Protein abundance in human RPMI 8226 multiple myeloma cells, bortezomib-sensitive and bortezomib-resistant (rows 1–260 of 1561)

RPMI 8226 is a human multiple myeloma cell line derived from malignant plasma cells. Bortezomib is a proteasome inhibitor used as first-line treatment for myeloma, and RPMI 8226R is a derivative of the line that has acquired resistance to it. Whole-cell lysates of the parental and resistant cells were analysed without labels, and this list combines both lines.

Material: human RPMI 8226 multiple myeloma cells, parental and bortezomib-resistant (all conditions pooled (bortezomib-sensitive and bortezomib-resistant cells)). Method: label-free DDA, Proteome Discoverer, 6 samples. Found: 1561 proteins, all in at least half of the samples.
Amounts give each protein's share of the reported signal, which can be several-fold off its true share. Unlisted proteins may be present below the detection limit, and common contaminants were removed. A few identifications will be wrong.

• PPIA – Peptidyl-prolyl cis-trans isomerase A: 29000 ppm
• HSPA5 – Endoplasmic reticulum chaperone BiP: 27000 ppm
• ACTB – Actin, cytoplasmic 1: 24000 ppm
• PKM – Pyruvate kinase PKM: 22000 ppm
• EEF1A1 – Elongation factor 1-alpha 1: 20000 ppm
• HSPD1 – 60 kDa heat shock protein, mitochondrial: 19000 ppm
• TUBB4B – Tubulin beta-4B chain: 18000 ppm
• ENO1 – Alpha-enolase: 17000 ppm
• HIST1H3D – Histone H2A: 14000 ppm
• HIST1H2BN – Histone H2B: 14000 ppm
• ATP5F1B – ATP synthase F(1) complex subunit beta, mitochondrial: 14000 ppm
• AHNAK – Neuroblast differentiation-associated protein AHNAK: 13000 ppm
• HSPE1 – 10 kDa heat shock protein, mitochondrial: 13000 ppm
• MZB1 – Marginal zone B- and B1-cell-specific protein: 13000 ppm
• GAPDH – Glyceraldehyde-3-phosphate dehydrogenase: 13000 ppm
• TXNDC5 – Thioredoxin domain-containing protein 5: 13000 ppm
• P4HB – Protein disulfide-isomerase: 12000 ppm
• ALDOA – Fructose-bisphosphate aldolase A: 11000 ppm
• PRDX1 – Peroxiredoxin-1: 11000 ppm
• HSP90AB1 – Heat shock protein HSP 90-beta: 10000 ppm
• PPIB – Peptidyl-prolyl cis-trans isomerase B: 10000 ppm
• HSP90B1 – Endoplasmin: 9100 ppm
• ATP5F1A – ATP synthase F(1) complex subunit alpha, mitochondrial: 9000 ppm
• PGK1 – Phosphoglycerate kinase 1: 8300 ppm
• TUBA1C – Tubulin alpha chain: 7900 ppm
• HNRNPA2B1 – Heterogeneous nuclear ribonucleoproteins A2/B1: 7700 ppm
• CFL1 – Cofilin-1: 7700 ppm
• HSPA8 – Heat shock cognate 71 kDa protein: 7400 ppm
• MDH2 – Malate dehydrogenase, mitochondrial: 7100 ppm
• TPI1 – Triosephosphate isomerase: 6900 ppm
• NPM1 – Nucleophosmin: 6900 ppm
• CALR – Calreticulin: 6700 ppm
• TUBB – Tubulin beta chain: 6700 ppm
• PDIA3 – Protein disulfide-isomerase A3: 6700 ppm
• HSPA9 – Stress-70 protein, mitochondrial: 6000 ppm
• VAT1 – Synaptic vesicle membrane protein VAT-1 homolog: 5800 ppm
• PDIA6 – Protein disulfide-isomerase A6: 5700 ppm
• EEF2 – Elongation factor 2: 5500 ppm
• MYH9 – Myosin-9: 5500 ppm
• TKT – Transketolase: 4900 ppm
• PARP1 – Poly [ADP-ribose] polymerase 1: 4800 ppm
• HNRNPA3 – Heterogeneous nuclear ribonucleoprotein A3: 4400 ppm
• HNRNPU – Heterogeneous nuclear ribonucleoprotein U: 4300 ppm
• PEBP1 – Phosphatidylethanolamine-binding protein 1: 4200 ppm
• NCL – Nucleolin: 4200 ppm
• HNRNPA1 – Heterogeneous nuclear ribonucleoprotein A1: 4200 ppm
• PDIA4 – Protein disulfide-isomerase A4: 4100 ppm
• S100A4 – Protein S100-A4: 4100 ppm
• VARS1 – Valine--tRNA ligase: 3800 ppm
• H4C1 – Histone H4: 3800 ppm
• GANAB – Neutral alpha-glucosidase AB: 3700 ppm
• MIF – Macrophage migration inhibitory factor: 3700 ppm
• HNRNPK – Heterogeneous nuclear ribonucleoprotein K: 3600 ppm
• CANX – Calnexin: 3600 ppm
• HNRNPD – Heterogeneous nuclear ribonucleoprotein D0: 3400 ppm
• ACTBL2 – Beta-actin-like protein 2: 3400 ppm
• ACTC1 – Actin, alpha cardiac muscle 1: 3300 ppm
• HNRNPM – Heterogeneous nuclear ribonucleoprotein M: 3200 ppm
• VDAC1 – Non-selective voltage-gated ion channel VDAC1: 3200 ppm
• TAGLN2 – Transgelin-2: 3100 ppm
• S100A11 – Protein S100-A11: 3100 ppm
• HNRNPH1 – Heterogeneous nuclear ribonucleoprotein H: 3100 ppm
• HLA-A – HLA class I histocompatibility antigen, A alpha chain: 3000 ppm
• PFN1 – Profilin-1: 2900 ppm
• PRKRA – Interferon-inducible double-stranded RNA-dependent protein kinase activator A: 2900 ppm, detected in 5 of 6
• HSPA1B – Heat shock 70 kDa protein 1B: 2800 ppm
• MX1 – Interferon-induced GTP-binding protein Mx1: 2700 ppm
• PRKCSH – Glucosidase 2 subunit beta: 2700 ppm
• PGAM1 – Phosphoglycerate mutase 1: 2700 ppm
• TUFM – Elongation factor Tu, mitochondrial: 2700 ppm
• ERP29 – Endoplasmic reticulum resident protein 29: 2600 ppm
• HSPB1 – Heat shock protein beta-1: 2600 ppm
• SND1 – Staphylococcal nuclease domain-containing protein 1: 2600 ppm
• HYOU1 – Hypoxia up-regulated protein 1: 2500 ppm
• LGALS1 – Galectin-1: 2500 ppm
• CTSB – Cathepsin B: 2500 ppm
• LCP1 – Plastin-2: 2400 ppm
• ACAT1 – Acetyl-CoA acetyltransferase, mitochondrial: 2400 ppm
• EEF1D – Elongation factor 1-delta: 2300 ppm
• PCBP1 – Poly(rC)-binding protein 1: 2300 ppm
• RPSA – 40S ribosomal protein SA: 2200 ppm
• LDHA – L-lactate dehydrogenase A chain: 2200 ppm
• RPN1 – Dolichyl-diphosphooligosaccharide--protein glycosyltransferase subunit 1: 2200 ppm
• TUBA4A – Tubulin alpha-4A chain: 2100 ppm
• CCT3 – T-complex protein 1 subunit gamma: 2100 ppm
• DDX17 – Probable ATP-dependent RNA helicase DDX17: 2100 ppm
• UBA1 – Ubiquitin-like modifier-activating enzyme 1: 2100 ppm
• LMNA – Prelamin-A/C: 2000 ppm
• CLTC – Clathrin heavy chain: 2000 ppm
• HINT1 – Adenosine 5'-monophosphoramidase HINT1: 2000 ppm
• COX5A – Cytochrome c oxidase subunit 5A, mitochondrial: 1900 ppm
• SOD1 – Superoxide dismutase [Cu-Zn]: 1900 ppm
• HSD17B4 – Peroxisomal multifunctional enzyme type 2: 1900 ppm
• RPS27A – Ubiquitin-ribosomal protein eS31 fusion protein: 1900 ppm
• MYL6 – Myosin light polypeptide 6: 1900 ppm
• ATP5PO – ATP synthase peripheral stalk subunit OSCP, mitochondrial: 1900 ppm
• YWHAE – 14-3-3 protein epsilon: 1900 ppm
• HMGB1 – High mobility group protein B1: 1900 ppm
• PRDX4 – Peroxiredoxin-4: 1800 ppm
• HNRNPL – Heterogeneous nuclear ribonucleoprotein L: 1800 ppm
• TPM3 – Tropomyosin alpha-3 chain: 1800 ppm
• NME1-NME2 – Nucleoside diphosphate kinase: 1700 ppm
• EPRS1 – Bifunctional glutamate/proline--tRNA ligase: 1700 ppm
• EIF5A – Eukaryotic translation initiation factor 5A-1: 1700 ppm
• RRBP1 – Ribosome-binding protein 1: 1700 ppm
• PVALB – Parvalbumin alpha: 1700 ppm
• PRDX5 – Peroxiredoxin-5, mitochondrial: 1600 ppm
• CLIC1 – Chloride intracellular channel protein 1: 1600 ppm
• EEF1G – Elongation factor 1-gamma: 1600 ppm
• RPS12 – Small ribosomal subunit protein eS12: 1600 ppm
• CORO1A – Coronin-1A: 1600 ppm
• HSP90AA1 – Heat shock protein HSP 90-alpha: 1600 ppm
• LAP3 – Cytosol aminopeptidase: 1500 ppm
• STIP1 – Stress-induced-phosphoprotein 1: 1500 ppm
• ETFB – Electron transfer flavoprotein subunit beta: 1500 ppm
• HMGB2 – High mobility group protein B2: 1500 ppm
• UQCRC1 – Cytochrome b-c1 complex subunit 1, mitochondrial: 1400 ppm
• TXN – Thioredoxin: 1400 ppm
• PHB1 – Prohibitin 1: 1400 ppm
• BANF1 – Barrier-to-autointegration factor: 1400 ppm
• VCP – Transitional endoplasmic reticulum ATPase: 1400 ppm
• CNDP2 – Cytosolic non-specific dipeptidase: 1400 ppm
• MYH10 – Myosin-10: 1400 ppm
• LDHB – L-lactate dehydrogenase B chain: 1300 ppm
• TRAP1 – Heat shock protein 75 kDa, mitochondrial: 1300 ppm
• ILF3 – Interleukin enhancer-binding factor 3: 1300 ppm
• EEF1B2 – Elongation factor 1-beta: 1300 ppm
• HSPA4 – Heat shock 70 kDa protein 4: 1300 ppm
• IMMT – MICOS complex subunit MIC60: 1300 ppm
• H3C1 – Histone H3.1: 1300 ppm
• HNRNPC – Heterogeneous nuclear ribonucleoproteins C1/C2: 1300 ppm
• HNRNPR – Heterogeneous nuclear ribonucleoprotein R: 1300 ppm
• TRA2B – Transformer-2 protein homolog beta: 1300 ppm
• YWHAZ – 14-3-3 protein zeta/delta: 1300 ppm
• SSB – Lupus La protein: 1300 ppm
• RPS19 – Small ribosomal subunit protein eS19: 1200 ppm
• GOT2 – Aspartate aminotransferase, mitochondrial: 1200 ppm
• LMNB1 – Lamin-B1: 1200 ppm
• KIF5B – Kinesin-1 heavy chain: 1200 ppm, detected in 5 of 6
• PHB2 – Prohibitin-2: 1200 ppm
• SSBP1 – Single-stranded DNA-binding protein, mitochondrial: 1200 ppm
• MATR3 – Matrin-3: 1200 ppm
• NONO – Non-POU domain-containing octamer-binding protein: 1200 ppm
• RPLP2 – Large ribosomal subunit protein P2: 1200 ppm
• HNRNPF – Heterogeneous nuclear ribonucleoprotein F: 1200 ppm
• RBMX – RNA-binding motif protein, X chromosome: 1200 ppm
• ANXA2 – Annexin A2: 1100 ppm
• EZR – Ezrin: 1100 ppm
• H1-3 – Histone H1.3: 1100 ppm
• H1-10 – Histone H1.10: 1100 ppm
• IDH2 – Isocitrate dehydrogenase [NADP], mitochondrial: 1100 ppm
• LONP1 – Lon protease homolog, mitochondrial: 1100 ppm
• CCT6A – T-complex protein 1 subunit zeta: 1100 ppm
• RPS5 – 40S ribosomal protein S5: 1100 ppm
• DLD – Dihydrolipoyl dehydrogenase, mitochondrial: 1100 ppm
• ATP5PD – ATP synthase peripheral stalk subunit d, mitochondrial: 1100 ppm
• PARK7 – Parkinson disease protein 7: 1100 ppm
• AK2 – Adenylate kinase 2, mitochondrial: 1100 ppm
• PTGES3 – Prostaglandin E synthase 3: 1100 ppm
• FH – Fumarate hydratase, mitochondrial: 1100 ppm
• FASN – Fatty acid synthase: 1100 ppm
• IMPDH2 – Inosine-5'-monophosphate dehydrogenase 2: 1000 ppm
• PPA1 – Inorganic pyrophosphatase: 1000 ppm
• B2M – Beta-2-microglobulin: 1000 ppm
• H2BC17 – Histone H2B type 1-O: 1000 ppm
• ACO2 – Aconitate hydratase, mitochondrial: 1000 ppm
• LMAN1 – Protein ERGIC-53: 1000 ppm
• HNRNPUL2 – Heterogeneous nuclear ribonucleoprotein U-like protein 2: 1000 ppm
• RBBP7 – Histone-binding protein RBBP7: 1000 ppm
• YWHAB – 14-3-3 protein beta/alpha: 1000 ppm
• RPLP1 – Large ribosomal subunit protein P1: 1000 ppm, detected in 5 of 6
• KHSRP – Far upstream element-binding protein 2: 1000 ppm
• RPS21 – Small ribosomal subunit protein eS21: 1000 ppm
• HLA-B – HLA class I histocompatibility antigen, B alpha chain: 1000 ppm
• LGMN – Legumain: 1000 ppm
• EIF4A1 – Eukaryotic initiation factor 4A-I: 990 ppm
• VIM – Vimentin: 990 ppm
• TALDO1 – Transaldolase: 980 ppm
• TUBB2B – Tubulin beta-2B chain: 980 ppm
• LRRC59 – Leucine-rich repeat-containing protein 59: 970 ppm
• XRCC6 – X-ray repair cross-complementing protein 6: 960 ppm
• U2AF2 – Splicing factor U2AF 65 kDa subunit: 950 ppm
• MCM7 – DNA replication licensing factor MCM7: 950 ppm
• PRDX2 – Peroxiredoxin-2: 940 ppm
• SET – Protein SET: 940 ppm
• ETFA – Electron transfer flavoprotein subunit alpha, mitochondrial: 930 ppm
• PABPC1 – Polyadenylate-binding protein 1: 930 ppm
• DDX5 – Probable ATP-dependent RNA helicase DDX5: 930 ppm
• HADHB – Trifunctional enzyme subunit beta, mitochondrial: 920 ppm
• SRSF3 – Serine/arginine-rich splicing factor 3: 920 ppm
• HLA-DRB1 – HLA class II histocompatibility antigen, DRB1 beta chain: 910 ppm
• CCT8 – T-complex protein 1 subunit theta: 910 ppm
• NAP1L1 – Nucleosome assembly protein 1-like 1: 890 ppm
• ACLY – ATP-citrate synthase: 890 ppm
• DHX9 – ATP-dependent RNA helicase A: 890 ppm
• SFPQ – Splicing factor, proline- and glutamine-rich: 880 ppm
• MCM4 – DNA replication licensing factor MCM4: 870 ppm
• RPL12 – Large ribosomal subunit protein uL11: 870 ppm
• HDGF – Hepatoma-derived growth factor: 860 ppm
• YWHAQ – 14-3-3 protein theta: 860 ppm
• CCT2 – T-complex protein 1 subunit beta: 850 ppm
• ERP44 – Endoplasmic reticulum resident protein 44: 850 ppm
• HNRNPAB – Heterogeneous nuclear ribonucleoprotein A/B: 850 ppm
• HNRNPDL – Heterogeneous nuclear ribonucleoprotein D-like: 850 ppm
• PCBP2 – Poly(rC)-binding protein 2: 850 ppm
• STAT1 – Signal transducer and activator of transcription 1-alpha/beta: 840 ppm
• LRPPRC – Leucine-rich PPR motif-containing protein, mitochondrial: 830 ppm
• CCT5 – T-complex protein 1 subunit epsilon: 830 ppm
• SRSF1 – Serine/arginine-rich-splicing factor 1: 830 ppm
• RPL19 – Large ribosomal subunit protein eL19: 820 ppm
• ANP32A – Acidic leucine-rich nuclear phosphoprotein 32 family member A: 820 ppm
• IFI30 – Gamma-interferon-inducible lysosomal thiol reductase: 810 ppm
• DUT – Deoxyuridine 5'-triphosphate nucleotidohydrolase, mitochondrial: 800 ppm
• NARS1 – Asparagine--tRNA ligase, cytoplasmic: 800 ppm
• DPP7 – Dipeptidyl peptidase 2: 800 ppm, detected in 5 of 6
• MTHFD1 – C-1-tetrahydrofolate synthase, cytoplasmic: 790 ppm
• HADHA – Trifunctional enzyme subunit alpha, mitochondrial: 790 ppm
• PRDX6 – Peroxiredoxin-6: 790 ppm
• ACAA2 – 3-ketoacyl-CoA thiolase, mitochondrial: 790 ppm
• SHMT2 – Serine hydroxymethyltransferase, mitochondrial: 780 ppm
• HSD17B10 – 3-hydroxyacyl-CoA dehydrogenase type-2: 770 ppm
• PAICS – Bifunctional phosphoribosylaminoimidazole carboxylase/phosphoribosylaminoimidazole succinocarboxamide synthetase: 770 ppm
• TLN1 – Talin-1: 770 ppm
• SLC25A5 – ADP/ATP translocase 2: 760 ppm
• PRDX3 – Thioredoxin-dependent peroxide reductase, mitochondrial: 760 ppm
• ST13 – Hsc70-interacting protein: 750 ppm
• TUBB8 – Tubulin beta-8 chain: 750 ppm, detected in 5 of 6
• CCT4 – T-complex protein 1 subunit delta: 740 ppm
• ATP6V1A – V-type proton ATPase catalytic subunit A: 730 ppm
• RAN – GTP-binding nuclear protein Ran: 730 ppm
• ANXA11 – Annexin A11: 720 ppm
• OAS2 – 2'-5'-oligoadenylate synthase 2: 720 ppm
• RPS14 – Small ribosomal subunit protein uS11: 710 ppm
• AKR1C3 – Aldo-keto reductase family 1 member C3: 710 ppm
• PCNA – Proliferating cell nuclear antigen: 710 ppm
• ADAR – Double-stranded RNA-specific adenosine deaminase: 710 ppm
• H2AC4 – Histone H2A type 1-B/E: 700 ppm
• A0A096LPI6 – Uncharacterized protein: 690 ppm
• CS – Citrate synthase, mitochondrial: 680 ppm
• PSME1 – Proteasome activator complex subunit 1: 670 ppm
• USP14 – Ubiquitin carboxyl-terminal hydrolase 14: 670 ppm
• DSP – Desmoplakin: 660 ppm
• RPS8 – Small ribosomal subunit protein eS8: 660 ppm
• DDOST – Dolichyl-diphosphooligosaccharide--protein glycosyltransferase 48 kDa subunit: 660 ppm
• RPS4X – Small ribosomal subunit protein eS4, X isoform: 660 ppm
• FEN1 – Flap endonuclease 1: 660 ppm
• PA2G4 – Proliferation-associated protein 2G4: 650 ppm
• COX5B – Cytochrome c oxidase subunit 5B, mitochondrial: 640 ppm
• YARS1 – Tyrosine--tRNA ligase, cytoplasmic: 640 ppm
• SUB1 – Activated RNA polymerase II transcriptional coactivator p15: 640 ppm
• PGD – 6-phosphogluconate dehydrogenase, decarboxylating: 640 ppm
• IFI16 – Gamma-interferon-inducible protein 16: 640 ppm
• RPS10 – Small ribosomal subunit protein eS10: 630 ppm
• DDX39B – Spliceosome RNA helicase DDX39B: 630 ppm
• DLAT – Dihydrolipoyllysine-residue acetyltransferase component of pyruvate dehydrogenase complex, mitochondrial: 630 ppm
• FKBP1A – Peptidyl-prolyl cis-trans isomerase FKBP1A: 630 ppm
• ALDOC – Fructose-bisphosphate aldolase C: 630 ppm
• MCM3 – DNA replication licensing factor MCM3: 630 ppm
• RPS2 – Small ribosomal subunit protein uS5: 620 ppm
• RPS3 – Small ribosomal subunit protein uS3: 620 ppm

Endoplasmic reticulum chaperones and folding enzymes rank high, including BiP, endoplasmin, calreticulin, protein disulfide-isomerase, TXNDC5 and the plasma-cell protein MZB1. This fits the heavy secretory load of antibody-producing plasma cells. Glycolytic enzymes, cytoskeletal proteins and histones make up much of the rest of the top of the list. The replicates are triplicate instrument runs of one sample from each cell line, not independent biological replicates.